**ptsN (Phosphotransferase system, nitrogen regulatory IIA protein) in Pseudomonas putida**

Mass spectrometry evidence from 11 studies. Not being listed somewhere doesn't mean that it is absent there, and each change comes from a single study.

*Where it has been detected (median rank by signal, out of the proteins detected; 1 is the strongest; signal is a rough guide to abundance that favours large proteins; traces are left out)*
- cultured cells | rank 1000 of 2100 (11 studies, middle half 920 to 1300)

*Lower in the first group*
- Pseudomonas putida KT2440 wild-type strain cultures | acetate vs glucose as carbon source | quantified only in WT glucose (n=3)
- Pseudomonas putida KT2440 wild-type strain cultures | glucose with acetate vs glucose alone | 2.3x (n=3)